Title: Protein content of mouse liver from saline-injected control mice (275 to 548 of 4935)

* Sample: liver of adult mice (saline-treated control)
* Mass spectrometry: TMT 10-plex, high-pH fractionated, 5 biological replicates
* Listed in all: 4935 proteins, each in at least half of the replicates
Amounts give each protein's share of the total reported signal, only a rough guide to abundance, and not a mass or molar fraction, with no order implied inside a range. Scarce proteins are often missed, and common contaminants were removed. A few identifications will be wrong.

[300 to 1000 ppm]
Gene	Description
Aadac	Arylacetamide deacetylase
Aars1	Alanine--tRNA ligase, cytoplasmic
Abat	4-aminobutyrate aminotransferase, mitochondrial
Abcb11	Bile salt export pump
Abhd14b	Putative protein-lysine deacylase ABHD14B
Acad10	Acyl-CoA dehydrogenase family member 10
Acad11	Acyl-CoA dehydrogenase family member 11
Acot1	Acyl-coenzyme A thioesterase 1
Acox2	Peroxisomal acyl-coenzyme A oxidase 2
Acsm1	Acyl-coenzyme A synthetase ACSM1, mitochondrial
Acss2	Acetyl-coenzyme A synthetase, cytoplasmic
Agxt2	Alanine--glyoxylate aminotransferase 2, mitochondrial
Ak2	Adenylate kinase 2, mitochondrial
Ak3	GTP:AMP phosphotransferase AK3, mitochondrial
Akr1c13	Aldo-keto reductase family 1 member C13
Akr7a2	Aflatoxin B1 aldehyde reductase member 2
Aldh1a7	Aldehyde dehydrogenase, cytosolic 1
Aldh5a1	Succinate-semialdehyde dehydrogenase, mitochondrial
Aldh9a1	4-trimethylaminobutyraldehyde dehydrogenase
Amacr	Alpha-methylacyl-CoA racemase
Amdhd1	Probable imidazolonepropionase
Anp32a	Acidic leucine-rich nuclear phosphoprotein 32 family member A
Aox3	Aldehyde oxidase 3
Ap1b1	AP-1 complex subunit beta-1
Ap2a2	AP-2 complex subunit alpha-2
Ap2m1	AP-2 complex subunit mu
Apob	Apolipoprotein B-100
Apoe	Apolipoprotein E
Arcn1	Coatomer subunit delta
Arf5	ADP-ribosylation factor 5
Aspdh	Aspartate dehydrogenase domain-containing protein
Atad3a	ATPase family AAA domain-containing protein 3A
Atp5f1c	ATP synthase F(1) complex subunit gamma, mitochondrial
Atp5me	ATP synthase F(0) complex subunit e, mitochondrial
Bcap31	B-cell receptor-associated protein 31
Bdh1	D-beta-hydroxybutyrate dehydrogenase, mitochondrial
Bphl	Serine hydrolase BPHL
Bzw1	eIF5-mimic protein 2
Calm3/Calm2/Calm1	Calmodulin-3
Cand1	Cullin-associated NEDD8-dissociated protein 1
Cct2	T-complex protein 1 subunit beta
Cct3	T-complex protein 1 subunit gamma
Cct4	T-complex protein 1 subunit delta
Cct5	T-complex protein 1 subunit epsilon
Cct6a	T-complex protein 1 subunit zeta
Cct7	T-complex protein 1 subunit eta
Cct8	T-complex protein 1 subunit theta
Ces2e	Pyrethroid hydrolase Ces2e
Ces3a	Carboxylesterase 3A
Cisd1	CDGSH iron-sulfur domain-containing protein 1
Cluh	Clustered mitochondria protein homolog
Cmbl	Carboxymethylenebutenolidase homolog
Coasy	Bifunctional coenzyme A synthase
Col1a1	Collagen alpha-1(I) chain
Copb1	Coatomer subunit beta
Copb2	Coatomer subunit beta'
Coro1b	Coronin-1B
Cox5a	Cytochrome c oxidase subunit 5A, mitochondrial
Cox5b	Cytochrome c oxidase subunit 5B, mitochondrial
Cox7c	Cytochrome c oxidase subunit 7C, mitochondrial
Cpt1a	Carnitine O-palmitoyltransferase 1, liver isoform
Cpt2	Carnitine O-palmitoyltransferase 2, mitochondrial
Crot	Peroxisomal carnitine O-octanoyltransferase
Cryz	Quinone oxidoreductase
Cs	Citrate synthase, mitochondrial
Csad	Cysteine sulfinic acid decarboxylase
Ctnna1	Catenin alpha-1
Ctnnb1	Catenin beta-1
Cycs	Cytochrome c, somatic
Cyp2b9	Cytochrome P450 2B9
Cyp2c29	Cytochrome P450 2C29
Cyp2c40	Cytochrome P450 2C40
Cyp2c70	Cytochrome P450 2C70
Cyp2d10	Cytochrome P450 2D10
Cyp2f2	Cytochrome P450 2F2
Cyp3a13	Cytochrome P450 3A13
Dars1	Aspartate--tRNA ligase, cytoplasmic
Dcxr	L-xylulose reductase
Ddah1	N(G),N(G)-dimethylarginine dimethylaminohydrolase 1
Ddb1	DNA damage-binding protein 1
Ddost	Dolichyl-diphosphooligosaccharide--protein glycosyltransferase 48 kDa subunit
Ddt	D-dopachrome decarboxylase
Ddx1	ATP-dependent RNA helicase DDX1
Ddx3x/D1Pas1	ATP-dependent RNA helicase DDX3X
Ddx5	Probable ATP-dependent RNA helicase DDX5
Decr1	2,4-dienoyl-CoA reductase [(3E)-enoyl-CoA-producing], mitochondrial
Dhdh	Trans-1,2-dihydrobenzene-1,2-diol dehydrogenase
Dhrs1	Dehydrogenase/reductase SDR family member 1
Dhrs4	Dehydrogenase/reductase SDR family member 4
Dlat	Dihydrolipoyllysine-residue acetyltransferase component of pyruvate dehydrogenase complex, mitochondrial
Dld	Dihydrolipoyl dehydrogenase, mitochondrial
Dlst	Dihydrolipoyllysine-residue succinyltransferase component of 2-oxoglutarate dehydrogenase complex, mitochondrial
Dpp3	Dipeptidyl peptidase 3
Dpp4	Dipeptidyl peptidase 4
Dsp	Desmoplakin
Eci1	Enoyl-CoA delta isomerase 1, mitochondrial
Eea1	Early endosome antigen 1
Eef1g	Elongation factor 1-gamma
Eif4g1	Eukaryotic translation initiation factor 4 gamma 1
Eif5a/Eif5a2	Eukaryotic translation initiation factor 5A-1
Erp44	Endoplasmic reticulum resident protein 44
Esd	S-formylglutathione hydrolase
Fga	Fibrinogen alpha chain
Fkbp4	Peptidyl-prolyl cis-trans isomerase FKBP4
Fmo1	Flavin-containing monooxygenase 1
Fmo3	Flavin-containing monooxygenase 3
Fn1	Fibronectin
Ganab	Neutral alpha-glucosidase AB
Gatd3	Glutamine amidotransferase-like class 1 domain-containing protein 3, mitochondrial
Gbe1	1,4-alpha-glucan-branching enzyme
Gcn1	Stalled ribosome sensor GCN1
Gdi2	Rab GDP dissociation inhibitor beta
Gk	Glycerol kinase
Gldc	Glycine dehydrogenase (decarboxylating), mitochondrial
Glod4	Glyoxalase domain-containing protein 4
Gm4952	Glycine N-acyltransferase-like protein
Gpd2	Glycerol-3-phosphate dehydrogenase, mitochondrial
Grhpr	Glyoxylate reductase/hydroxypyruvate reductase
Gss	Glutathione synthetase
Gsta4	Glutathione S-transferase A4
Gstk1	Glutathione S-transferase kappa 1
Gstm3	Glutathione S-transferase Mu 3
Gsto1	Glutathione S-transferase omega-1
Gstt1	Glutathione S-transferase theta-1
Gstt3	Glutathione S-transferase theta-3
Gstz1	Maleylacetoacetate isomerase
Gys2	Glycogen [starch] synthase, liver
H1-0	Histone H1.0
H1-2	Histone H1.2
Hebp1	Heme-binding protein 1
Hgd	Homogentisate 1,2-dioxygenase
Hibch	3-hydroxyisobutyryl-CoA hydrolase, mitochondrial
Hnrnpa0	Heterogeneous nuclear ribonucleoprotein A0
Hnrnpa3	Heterogeneous nuclear ribonucleoprotein A3
Hnrnpk	Heterogeneous nuclear ribonucleoprotein K
Hnrnpm	Heterogeneous nuclear ribonucleoprotein M
Hnrnpu	Heterogeneous nuclear ribonucleoprotein U
Hsd17b10	3-hydroxyacyl-CoA dehydrogenase type-2
Hsdl2	Hydroxysteroid dehydrogenase-like protein 2
Hsp90aa1	Heat shock protein HSP 90-alpha
Hspe1	10 kDa heat shock protein, mitochondrial
Idh2	Isocitrate dehydrogenase [NADP], mitochondrial
Iigp1	Interferon-inducible GTPase 1
Khk	Ketohexokinase
Kmo	Kynurenine 3-monooxygenase
Kyat3	Kynurenine--oxoglutarate transaminase 3
Kynu	Kynureninase
Lactb2	Endoribonuclease LACTB2
Lasp1	LIM and SH3 domain protein 1
Letm1	Mitochondrial proton/calcium exchanger protein
Lima1	LIM domain and actin-binding protein 1
Lman1	Protein ERGIC-53
Lmna	Prelamin-A/C
Lmnb1	Lamin-B1
Lonp1	Lon protease homolog, mitochondrial
Lrp1	Prolow-density lipoprotein receptor-related protein 1
Lta4h	Leukotriene A-4 hydrolase
Maob	Amine oxidase [flavin-containing] B
Mgst1	Microsomal glutathione S-transferase 1
Mia3	Transport and Golgi organization protein 1 homolog
Mmut	Methylmalonyl-CoA mutase, mitochondrial
Mpst	3-mercaptopyruvate sulfurtransferase
Mtco2	Cytochrome c oxidase subunit 2
Mvp	Major vault protein
Myh4	Myosin-4
Myo1b	Unconventional myosin-Ib
Ndufa9	NADH dehydrogenase [ubiquinone] 1 alpha subcomplex subunit 9, mitochondrial
Nherf1	Na(+)/H(+) exchange regulatory cofactor NHE-RF1
Nipsnap1	Protein NipSnap homolog 1
Nit2	Omega-amidase NIT2
Nqo2	Ribosyldihydronicotinamide dehydrogenase [quinone]
Ogdh	2-oxoglutarate dehydrogenase complex component E1
Opa1	Dynamin-like GTPase OPA1, mitochondrial
Oplah	5-oxoprolinase
Pa2g4	Proliferation-associated protein 2G4
Pabpc1	Polyadenylate-binding protein 1
Papss2	Bifunctional 3'-phosphoadenosine 5'-phosphosulfate synthase 2
Park7	Parkinson disease protein 7 homolog
Pcbd1	Pterin-4-alpha-carbinolamine dehydratase
Pcbp1	Poly(rC)-binding protein 1
Pccb	Propionyl-CoA carboxylase beta chain, mitochondrial
Pck1	Phosphoenolpyruvate carboxykinase, cytosolic [GTP]
Pcyt2	Ethanolamine-phosphate cytidylyltransferase
Pdcd6ip	Programmed cell death 6-interacting protein
Pdhb	Pyruvate dehydrogenase E1 component subunit beta, mitochondrial
Pdzk1	Na(+)/H(+) exchange regulatory cofactor NHE-RF3
Pebp1	Phosphatidylethanolamine-binding protein 1
Pgam1	Phosphoglycerate mutase 1
Pgd	6-phosphogluconate dehydrogenase, decarboxylating
Pgrmc1	Membrane-associated progesterone receptor component 1
Phb2	Prohibitin-2
Phyh	Phytanoyl-CoA dioxygenase, peroxisomal
Pipox	Peroxisomal sarcosine oxidase
Pls3	Plastin-3
Pon1	Serum paraoxonase/arylesterase 1
Ppa1	Inorganic pyrophosphatase
Ppa2	Inorganic pyrophosphatase 2, mitochondrial
Ppib	Peptidyl-prolyl cis-trans isomerase B
Prdx2	Peroxiredoxin-2
Prkcsh	Glucosidase 2 subunit beta
Prodh	Proline dehydrogenase 1, mitochondrial
Psma1	Proteasome subunit alpha type-1
Psma3	Proteasome subunit alpha type-3
Psma7	Proteasome subunit alpha type-7
Psmc2	26S proteasome regulatory subunit 7
Psmd1	26S proteasome non-ATPase regulatory subunit 1
Psmd11	26S proteasome non-ATPase regulatory subunit 11
Psmd12	26S proteasome non-ATPase regulatory subunit 12
Psmd2	26S proteasome non-ATPase regulatory subunit 2
Psmd3	26S proteasome non-ATPase regulatory subunit 3
Psmd6	26S proteasome non-ATPase regulatory subunit 6
Psme1	Proteasome activator complex subunit 1
Q91V76	Ester hydrolase C11orf54 homolog
Rab1a	Ras-related protein Rab-1A
Rars1	Arginine--tRNA ligase, cytoplasmic
Rpl10a	Large ribosomal subunit protein uL1
Rpl13a	Large ribosomal subunit protein uL13
Rpl23	Large ribosomal subunit protein uL14
Rpl24	Large ribosomal subunit protein eL24
Rpl26	Large ribosomal subunit protein uL24
Rpl27	Large ribosomal subunit protein eL27
Rpl28	Large ribosomal subunit protein eL28
Rpl31	Large ribosomal subunit protein eL31
Rpl32	Large ribosomal subunit protein eL32
Rpl35a	Large ribosomal subunit protein eL33
Rpl4	Large ribosomal subunit protein uL4
Rpl7a	Large ribosomal subunit protein eL8
Rplp0	Large ribosomal subunit protein uL10
Rpn2	Dolichyl-diphosphooligosaccharide--protein glycosyltransferase subunit 2
Rps13	Small ribosomal subunit protein uS15
Rps17	Small ribosomal subunit protein eS17
Rps18	Small ribosomal subunit protein uS13
Rps27a/Uba52/Ubb/…	Ubiquitin-ribosomal protein eS31 fusion protein
Rps3a	Small ribosomal subunit protein eS1
Rps4x	Small ribosomal subunit protein eS4
Rps6	Small ribosomal subunit protein eS6
Rps7	Small ribosomal subunit protein eS7
Rps8	Small ribosomal subunit protein eS8
Rpsa	Small ribosomal subunit protein uS2
Scly	Selenocysteine lyase
Sds	L-serine dehydratase/L-threonine deaminase
Sec14l4	SEC14-like protein 4
Sec23a	Protein transport protein Sec23A
Sec31a	Protein transport protein Sec31A
Sephs2	Selenide, water dikinase 2
Serbp1	SERPINE1 mRNA-binding protein 1
Serpina1d	Alpha-1-antitrypsin 1-4
Slc25a1	Tricarboxylate transport protein, mitochondrial
Slc25a15	Mitochondrial ornithine transporter 1
Slc25a3	Solute carrier family 25 member 3
Spr	Sepiapterin reductase
Sqor	Sulfide:quinone oxidoreductase, mitochondrial
St13	Hsc70-interacting protein
Stard10	START domain-containing protein 10
Suclg1	Succinate--CoA ligase [ADP/GDP-forming] subunit alpha, mitochondrial
Sult1a1	Sulfotransferase 1A1
Sult1d1	Sulfotransferase 1 family member D1
Tecr	Very-long-chain enoyl-CoA reductase
Tgm2	Protein-glutamine gamma-glutamyltransferase 2
Tomm70	Mitochondrial import receptor subunit TOM70
Tpp2	Tripeptidyl-peptidase 2
Trap1	Heat shock protein 75 kDa, mitochondrial
Tst	Thiosulfate sulfurtransferase
Ugdh	UDP-glucose 6-dehydrogenase
Uggt1	UDP-glucose:glycoprotein glucosyltransferase 1
Ugt2a3	UDP-glucuronosyltransferase 2A3
Ugt2b17	UDP-glucuronosyltransferase 2B17
Uqcrb	Cytochrome b-c1 complex subunit 7
Uso1	General vesicular transport factor p115
Vars1	Valine--tRNA ligase
Vdac1	Non-selective voltage-gated ion channel VDAC1
Wdr1	WD repeat-containing protein 1
Xdh	Xanthine dehydrogenase/oxidase
Ywhaz	14-3-3 protein zeta/delta